# SURF1-like protein (Tc00.1047053511847.50) in Trypanosoma cruzi

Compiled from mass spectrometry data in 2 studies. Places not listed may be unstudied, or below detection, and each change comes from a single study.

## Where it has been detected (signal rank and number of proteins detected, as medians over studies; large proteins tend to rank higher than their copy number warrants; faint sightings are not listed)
- amastigotes | rank 1300 of 4700 (1 study)
- epimastigotes | rank 2300 of 7500 (1 study)
- cultured cells | rank 1200 of 1900 (1 study)
- trypomastigotes | rank 2000 of 3400 (1 study)